== dnj-20 (DnaJ homolog dnj-20) in Caenorhabditis elegans [Q8MPX3] ==

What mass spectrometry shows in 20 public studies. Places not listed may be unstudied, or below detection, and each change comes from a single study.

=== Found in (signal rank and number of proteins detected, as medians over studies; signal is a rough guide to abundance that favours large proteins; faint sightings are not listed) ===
intestine [rank 840 of 2100 (1 study)]
young adult [rank 1300 of 5200 (2 studies, 780 to 1900)]
L4 larva [rank 1400 of 6000 (1 study)]
whole organism [rank 1500 of 4500 (5 studies, 1400 to 2000)]
whole body [rank 1800 of 5200 (6 studies, 1300 to 3800)]
whole animal [rank 1800 of 5000 (3 studies, 730 to 2200)]
adult worm [rank 1200 of 2100 (1 study)]
larva [rank 1500 of 3300 (1 study)]
gravid adult [rank 2000 of 3400 (1 study)]
gonad [rank 1800 of 2700 (1 study)]

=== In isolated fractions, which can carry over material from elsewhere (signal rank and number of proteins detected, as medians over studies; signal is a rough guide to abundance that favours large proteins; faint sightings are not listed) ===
L4 larva, mitochondria [rank 540 of 5900 (1 study)]

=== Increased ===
whole daf-2(e1370) mutant Caenorhabditis elegans larvae; L3 larvae (exiting dauer) vs dauer larvae: 6.2-fold (n=3)
whole adult Caenorhabditis elegans worms fed E. coli HT115; tif-1A RNAi vs control RNAi at adult day 12: 1.6-fold (n=5)

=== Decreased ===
single whole adult Caenorhabditis elegans worms; adult day 10 vs adult day 1: 1.7-fold (n=10)
single whole adult Caenorhabditis elegans worms; adult day 10 vs adult day 5: 1.7-fold (n=10)
whole adult C. elegans worms; day 15 vs day 1 of adulthood, wild type: 1.6-fold (n=4)

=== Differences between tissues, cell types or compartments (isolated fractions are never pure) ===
Caenorhabditis elegans; gonad vs intestine, single-worm tissue: 12-fold lower (n=6)
Caenorhabditis elegans; gonad vs intestine, tissue pooled from five worms: 12-fold lower (n=4)
Caenorhabditis elegans; gonad vs intestine: 15-fold lower (n=3)